Title: Bacteroides thetaiotaomicron BT_1636 (Arylsulfatase)

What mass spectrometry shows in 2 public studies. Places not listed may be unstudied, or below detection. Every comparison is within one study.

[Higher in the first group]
  egg-white protein vs yeast protein as sole carbon source [Bacteroides thetaiotaomicron VPI-5482 cultures in minimal medium]: 6.2x (n=4)
  rokA (glucokinase) deletion vs wild type [whole cells of Bacteroides thetaiotaomicron VPI-5482]: 4.6x (n=5)
  rokA deletion in ppGpp0 background vs ppGpp0 alone [whole cells of Bacteroides thetaiotaomicron VPI-5482]: 6.6x (n=6)

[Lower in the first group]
  BT1221 (G6PDH) deletion vs wild type [whole cells of Bacteroides thetaiotaomicron VPI-5482]: 1.7x (n=6)